## ilk (Scaffold protein ILK), Cricetulus griseus [C0SSX9]

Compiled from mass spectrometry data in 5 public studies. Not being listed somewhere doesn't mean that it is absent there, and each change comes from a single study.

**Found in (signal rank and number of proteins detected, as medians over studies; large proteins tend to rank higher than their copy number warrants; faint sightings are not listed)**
  CHO-K1 cells  #790 of 4400 (3 studies, 410 to 1100)
  CHO cells  #790 of 1200 (1 study)
  CHO-K1GS cells  #1800 of 4700 (1 study)

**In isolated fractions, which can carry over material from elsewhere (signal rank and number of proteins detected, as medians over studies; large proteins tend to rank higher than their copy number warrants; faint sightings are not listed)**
  CHO cells, subcellular fractions pooled  #930 of 4600 (1 study)